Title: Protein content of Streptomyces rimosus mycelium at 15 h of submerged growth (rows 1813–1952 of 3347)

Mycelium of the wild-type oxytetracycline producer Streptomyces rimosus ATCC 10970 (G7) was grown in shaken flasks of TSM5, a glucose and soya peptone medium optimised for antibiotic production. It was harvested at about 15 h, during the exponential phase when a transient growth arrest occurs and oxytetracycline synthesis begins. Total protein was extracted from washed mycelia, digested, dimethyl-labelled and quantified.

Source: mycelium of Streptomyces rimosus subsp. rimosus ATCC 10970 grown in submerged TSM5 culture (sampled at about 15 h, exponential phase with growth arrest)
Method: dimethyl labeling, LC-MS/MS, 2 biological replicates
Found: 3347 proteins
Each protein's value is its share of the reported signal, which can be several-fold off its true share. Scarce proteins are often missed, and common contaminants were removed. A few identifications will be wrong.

1813. CP048261.1_prot_QST81601.1_3320 (alpha-mannosidase) — 17 ppm
1814. CP048261.1_prot_QST83512.1_5538 (threonylcarbamoyl-AMP synthase) — 17 ppm
1815. CP048261.1_prot_QST84124.1_6243 (TetR/AcrR family transcriptional regulator) — 17 ppm, detected in 1 of 2
1816. CP048261.1_prot_QST79870.1_1297 (acyl-CoA thioesterase) — 17 ppm
1817. CP048261.1_prot_QST83630.1_5671 (hypothetical protein) — 17 ppm, detected in 1 of 2
1818. CP048261.1_prot_QST80210.1_1693 (proteinase inhibitor I78) — 17 ppm
1819. CP048261.1_prot_QST84440.1_6614 (M20/M25/M40 family metallo-hydrolase) — 17 ppm
1820. CP048261.1_prot_QST80513.1_2044 (NYN domain-containing protein) — 17 ppm
1821. CP048261.1_prot_QST82282.1_4111 (3-hydroxyacyl-CoA dehydrogenase) — 17 ppm
1822. CP048262.1_prot_QST86559.1_36 (M1 family peptidase) — 17 ppm
1823. mscL (large conductance mechanosensitive channel protein MscL) — 17 ppm, detected in 1 of 2
1824. CP048261.1_prot_QST80466.1_1990 (hypothetical protein) — 17 ppm, detected in 1 of 2
1825. CP048261.1_prot_QST80145.1_1609 (acyl-CoA dehydrogenase) — 17 ppm
1826. CP048261.1_prot_QST82631.1_4519 (alpha/beta hydrolase) — 17 ppm
1827. CP048261.1_prot_QST86422.1_7190 (DNA alkylation repair protein) — 17 ppm
1828. CP048261.1_prot_QST81520.1_3230 (LysR family transcriptional regulator) — 17 ppm
1829. ccrA (crotonyl-CoA carboxylase/reductase) — 17 ppm
1830. CP048261.1_prot_QST81933.1_3702 (hypothetical protein) — 17 ppm
1831. CP048261.1_prot_QST81809.1_3563 (alpha/beta hydrolase) — 16 ppm
1832. CP048261.1_prot_QST83320.1_5314 (magnesium transporter) — 16 ppm
1833. CP048261.1_prot_QST82772.1_4678 (SH3 domain-containing protein) — 16 ppm
1834. CP048261.1_prot_QST85265.1_7639 (glucose-1-phosphate thymidylyltransferase) — 16 ppm
1835. CP048261.1_prot_QST85374.1_7776 (pyridoxal-phosphate dependent enzyme) — 16 ppm, detected in 1 of 2
1836. CP048261.1_prot_QST82257.1_4084 (TetR/AcrR family transcriptional regulator) — 16 ppm
1837. CP048261.1_prot_QST82623.1_4511 (MBL fold metallo-hydrolase) — 16 ppm
1838. CP048261.1_prot_QST81127.1_2772 (DsbA family protein) — 16 ppm
1839. CP048261.1_prot_QST85771.1_1836 (amidohydrolase family protein) — 16 ppm
1840. CP048261.1_prot_QST82491.1_4353 (TetR/AcrR family transcriptional regulator) — 16 ppm
1841. CP048261.1_prot_QST82578.1_4455 (aspartate-semialdehyde dehydrogenase) — 16 ppm
1842. soxR (redox-sensitive transcriptional activator SoxR) — 16 ppm
1843. CP048261.1_prot_QST84551.1_6753 (AMP-binding protein) — 16 ppm
1844. CP048261.1_prot_QST85268.1_7643 (ABC transporter substrate-binding protein) — 16 ppm
1845. CP048261.1_prot_QST85828.1_2265 (biliverdin-producing heme oxygenase) — 16 ppm
1846. CP048261.1_prot_QST86316.1_6362 (SDR family oxidoreductase) — 16 ppm
1847. CP048261.1_prot_QST81152.1_2799 (xanthine dehydrogenase family protein subunit M) — 16 ppm
1848. CP048261.1_prot_QST83303.1_5294 (GNAT family N-acetyltransferase) — 16 ppm
1849. CP048261.1_prot_QST82531.1_4398 (hypothetical protein) — 16 ppm
1850. CP048261.1_prot_QST83663.1_5708 (bifunctional diguanylate cyclase/phosphodiesterase) — 16 ppm
1851. pdxH (pyridoxamine 5-phosphate oxidase) — 16 ppm
1852. CP048261.1_prot_QST79955.1_1394 (anthranilate synthase component I family protein) — 16 ppm, detected in 1 of 2
1853. CP048261.1_prot_QST83552.1_5583 (AIM24 family protein) — 16 ppm
1854. CP048261.1_prot_QST85949.1_3229 (hypothetical protein) — 16 ppm
1855. CP048261.1_prot_QST83302.1_5291 (response regulator transcription factor) — 16 ppm
1856. eccE (type VII secretion protein EccE) — 16 ppm
1857. CP048261.1_prot_QST83459.1_5471 (DUF4097 domain-containing protein) — 16 ppm
1858. CP048261.1_prot_QST86016.1_3802 (FAD-dependent oxidoreductase) — 16 ppm
1859. CP048261.1_prot_QST84039.1_6147 (M20 family metallopeptidase) — 16 ppm
1860. CP048261.1_prot_QST80116.1_1577 (class I SAM-dependent methyltransferase) — 16 ppm
1861. CP048261.1_prot_QST82392.1_4239 (HAD hydrolase family protein) — 15 ppm
1862. CP048261.1_prot_QST81557.1_3270 (alpha/beta hydrolase) — 15 ppm
1863. CP048261.1_prot_QST83065.1_5012 (response regulator transcription factor) — 15 ppm
1864. CP048261.1_prot_QST85916.1_2933 (AAA family ATPase) — 15 ppm
1865. CP048261.1_prot_QST80626.1_2172 (GntR family transcriptional regulator) — 15 ppm
1866. CP048261.1_prot_QST80147.1_1611 (TetR/AcrR family transcriptional regulator) — 15 ppm, detected in 1 of 2
1867. CP048261.1_prot_QST83336.1_5331 (alpha/beta hydrolase) — 15 ppm
1868. CP048261.1_prot_QST82711.1_4607 (DedA family protein) — 15 ppm, detected in 1 of 2
1869. CP048261.1_prot_QST84218.1_6361 (carbamoyltransferase) — 15 ppm
1870. CP048261.1_prot_QST81590.1_3307 (VOC family protein) — 15 ppm, detected in 1 of 2
1871. CP048261.1_prot_QST84155.1_6284 (sugar ABC transporter ATP-binding protein) — 15 ppm
1872. CP048261.1_prot_QST84670.1_6891 (SGNH/GDSL hydrolase family protein) — 15 ppm, detected in 1 of 2
1873. CP048261.1_prot_QST79097.1_386 (carboxymuconolactone decarboxylase family protein) — 15 ppm
1874. CP048261.1_prot_QST85284.1_7664 (type I polyketide synthase) — 15 ppm
1875. CP048261.1_prot_QST82116.1_3923 (hypothetical protein) — 15 ppm
1876. CP048261.1_prot_QST84516.1_6706 (chorismate mutase) — 15 ppm
1877. ssuE (NADPH-dependent FMN reductase) — 15 ppm
1878. CP048261.1_prot_QST82866.1_4782 (aldo/keto reductase) — 15 ppm, detected in 1 of 2
1879. CP048261.1_prot_QST85995.1_3626 (hypothetical protein) — 15 ppm
1880. CP048261.1_prot_QST81858.1_3620 (class I SAM-dependent methyltransferase) — 15 ppm, detected in 1 of 2
1881. CP048261.1_prot_QST81517.1_3226 (LysM peptidoglycan-binding domain-containing protein) — 15 ppm
1882. CP048261.1_prot_QST80095.1_1551 (PAC2 family protein) — 15 ppm
1883. CP048261.1_prot_QST79920.1_1355 (replication-associated recombination protein A) — 15 ppm
1884. CP048261.1_prot_QST84470.1_6648 (hypothetical protein) — 15 ppm
1885. CP048261.1_prot_QST83201.1_5174 (IclR family transcriptional regulator) — 15 ppm
1886. CP048261.1_prot_QST79600.1_984 (GNAT family N-acetyltransferase) — 15 ppm
1887. CP048261.1_prot_QST79059.1_341 (TetR/AcrR family transcriptional regulator) — 15 ppm, detected in 1 of 2
1888. CP048261.1_prot_QST85289.1_7670 (DegT/DnrJ/EryC1/StrS family aminotransferase) — 15 ppm
1889. CP048261.1_prot_QST80561.1_2096 (deoxyribonuclease IV) — 15 ppm, detected in 1 of 2
1890. CP048262.1_prot_QST86697.1_205 (GNAT family N-acetyltransferase) — 15 ppm, detected in 1 of 2
1891. CP048261.1_prot_QST85603.1_330 (NAD(P)-dependent alcohol dehydrogenase) — 15 ppm
1892. CP048261.1_prot_QST85412.1_7822 (lycopene cyclase) — 15 ppm
1893. CP048261.1_prot_QST82899.1_4821 (1-phosphofructokinase family hexose kinase) — 14 ppm
1894. CP048261.1_prot_QST84524.1_6717 (non-ribosomal peptide synthetase) — 14 ppm
1895. CP048261.1_prot_QST83871.1_5944 (hypothetical protein) — 14 ppm
1896. CP048261.1_prot_QST83550.1_5581 (AIM24 family protein) — 14 ppm
1897. CP048261.1_prot_QST82136.1_3946 (response regulator transcription factor) — 14 ppm, detected in 1 of 2
1898. CP048261.1_prot_QST79760.1_1162 (SMP-30/gluconolactonase/LRE family protein) — 14 ppm
1899. CP048261.1_prot_QST83362.1_5360 (AIM24 family protein) — 14 ppm
1900. pcaC (4-carboxymuconolactone decarboxylase) — 14 ppm
1901. CP048261.1_prot_QST79310.1_638 (type 1 glutamine amidotransferase) — 14 ppm
1902. CP048261.1_prot_QST80307.1_1804 (DEDDh family exonuclease) — 14 ppm
1903. CP048261.1_prot_QST78968.1_229 (amino acid adenylation domain-containing protein) — 14 ppm
1904. CP048261.1_prot_QST82648.1_4537 (DEAD/DEAH box helicase) — 14 ppm
1905. CP048262.1_prot_QST86777.1_132 (MarR family transcriptional regulator) — 14 ppm
1906. CP048261.1_prot_QST81042.1_2670 (HlyC/CorC family transporter) — 14 ppm, detected in 1 of 2
1907. CP048261.1_prot_QST80268.1_1760 (acetyltransferase) — 14 ppm
1908. CP048261.1_prot_QST80058.1_1510 (WYL domain-containing protein) — 14 ppm
1909. CP048262.1_prot_QST86672.1_176 (NAD(P)-dependent oxidoreductase) — 14 ppm
1910. CP048261.1_prot_QST81991.1_3770 (dicarboxylate/amino acid:cation symporter) — 14 ppm, detected in 1 of 2
1911. CP048261.1_prot_QST82248.1_4073 (hypothetical protein) — 14 ppm
1912. CP048261.1_prot_QST83145.1_5110 (PH domain-containing protein) — 14 ppm
1913. CP048261.1_prot_QST80223.1_1707 (hypothetical protein) — 14 ppm, detected in 1 of 2
1914. CP048261.1_prot_QST86420.1_7166 (hypothetical protein) — 14 ppm
1915. CP048261.1_prot_QST84385.1_6553 (MarR family transcriptional regulator) — 14 ppm, detected in 1 of 2
1916. CP048261.1_prot_QST83005.1_4944 (serine/threonine protein kinase) — 14 ppm
1917. CP048261.1_prot_QST84259.1_6409 (3-phosphoesterase) — 14 ppm
1918. CP048261.1_prot_QST82879.1_4799 (PPOX class F420-dependent oxidoreductase) — 14 ppm
1919. CP048261.1_prot_QST83420.1_5426 (copper-translocating P-type ATPase) — 14 ppm
1920. CP048261.1_prot_QST86473.1_7565 (FAD-binding protein) — 14 ppm
1921. CP048261.1_prot_QST82628.1_4516 (CoA pyrophosphatase) — 14 ppm
1922. CP048261.1_prot_QST84760.1_7002 (hypothetical protein) — 14 ppm, detected in 1 of 2
1923. CP048261.1_prot_QST80141.1_1605 (NUDIX domain-containing protein) — 14 ppm
1924. mtnA (S-methyl-5-thioribose-1-phosphate isomerase) — 14 ppm
1925. CP048261.1_prot_QST82022.1_3809 (hypothetical protein) — 14 ppm, detected in 1 of 2
1926. CP048261.1_prot_QST83836.1_5904 (ferritin-like domain-containing protein) — 14 ppm, detected in 1 of 2
1927. CP048261.1_prot_QST82597.1_4480 (acyl carrier protein) — 14 ppm, detected in 1 of 2
1928. CP048261.1_prot_QST85968.1_3379 (phosphotransferase) — 14 ppm, detected in 1 of 2
1929. CP048261.1_prot_QST80468.1_1992 (alpha/beta hydrolase) — 14 ppm
1930. CP048261.1_prot_QST86062.1_4209 (MarR family transcriptional regulator) — 14 ppm
1931. CP048261.1_prot_QST79997.1_1440 (LysR family transcriptional regulator substrate-binding protein) — 14 ppm
1932. CP048261.1_prot_QST84614.1_6829 (GNAT family N-acetyltransferase) — 14 ppm
1933. CP048261.1_prot_864 (hypothetical protein) — 14 ppm
1934. CP048261.1_prot_QST81010.1_2630 (sugar ABC transporter substrate-binding protein) — 14 ppm, detected in 1 of 2
1935. CP048261.1_prot_QST84119.1_6237 (arginine deiminase) — 14 ppm, detected in 1 of 2
1936. CP048261.1_prot_QST80836.1_2419 (lipid-transfer protein) — 13 ppm
1937. CP048261.1_prot_QST80357.1_1860 (alpha/beta hydrolase) — 13 ppm, detected in 1 of 2
1938. CP048261.1_prot_QST81384.1_3075 (ABC transporter permease) — 13 ppm
1939. CP048261.1_prot_QST80846.1_2431 (TetR/AcrR family transcriptional regulator) — 13 ppm, detected in 1 of 2
1940. CP048261.1_prot_QST83442.1_5452 (CGNR zinc finger domain-containing protein) — 13 ppm
1941. CP048261.1_prot_QST79078.1_364 (STAS domain-containing protein) — 13 ppm, detected in 1 of 2
1942. CP048261.1_prot_QST79883.1_1312 (barstar family protein) — 13 ppm
1943. CP048261.1_prot_QST79796.1_1208 (NUDIX domain-containing protein) — 13 ppm
1944. CP048261.1_prot_QST85757.1_1701 (GvpL/GvpF family gas vesicle protein) — 13 ppm
1945. CP048261.1_prot_QST84340.1_6505 (ABC transporter permease) — 13 ppm
1946. CP048261.1_prot_QST80462.1_1986 (hypothetical protein) — 13 ppm, detected in 1 of 2
1947. CP048261.1_prot_QST83266.1_5251 (SPOR domain-containing protein) — 13 ppm
1948. CP048261.1_prot_QST82230.1_4054 (SpoIIE family protein phosphatase) — 13 ppm
1949. CP048261.1_prot_QST80309.1_1806 (SURF1 family protein) — 13 ppm
1950. CP048261.1_prot_QST82304.1_4139 (class E sortase) — 13 ppm
1951. CP048261.1_prot_QST83364.1_5362 (NUDIX hydrolase) — 13 ppm
1952. CP048261.1_prot_QST86165.1_5155 (ABC transporter permease) — 13 ppm